# LIMA1 (LIM domain and actin binding 1), Equus caballus [F6R0Q5]

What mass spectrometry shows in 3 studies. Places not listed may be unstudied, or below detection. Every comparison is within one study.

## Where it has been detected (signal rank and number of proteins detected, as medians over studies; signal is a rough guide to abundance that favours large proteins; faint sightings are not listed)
- myofibroblasts	no. 480 of 3200 (1 study)
- endometrium	no. 840 of 2000 (1 study)
- common digital extensor tendon	no. 1200 of 3800 (1 study)
- superficial digital flexor tendon	no. 1400 of 4600 (1 study)
- deep digital flexor tendon	no. 1500 of 3900 (1 study)